Rattus norvegicus Sema3c – Semaphorin-3C

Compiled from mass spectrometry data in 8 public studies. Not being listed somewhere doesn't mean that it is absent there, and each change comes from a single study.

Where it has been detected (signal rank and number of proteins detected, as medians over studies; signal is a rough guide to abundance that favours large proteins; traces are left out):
cardiomyocytes; #2900 of 5500 (1 study)
heart; #3300 of 6500 (2 studies, 2200 to 4300)
left ventricle; #3400 of 5400 (1 study)

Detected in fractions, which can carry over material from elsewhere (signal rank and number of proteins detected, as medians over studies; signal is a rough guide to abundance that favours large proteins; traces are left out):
cortical neurons, cell surface; #230 of 830 (1 study)
L6 myoblasts, membranes; #1200 of 6200 (1 study)

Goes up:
7-day myotubes vs undifferentiated myoblasts [membrane-enriched fraction of rat L6 myoblast cell line differentiated into myotubes]: 1.3-fold (n=3)
Tbx18 transduction vs GFP transduction [neonatal rat ventricular myocytes in culture]: 1.4-fold (n=5)
iE-DAP (24 h) vs untreated [rat alveolar macrophage NR8383 cells]: 2.2-fold (n=4)

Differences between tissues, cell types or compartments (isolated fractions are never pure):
left atrium vs left ventricle [heart tissue of rats]: 5.5-fold lower (n=3)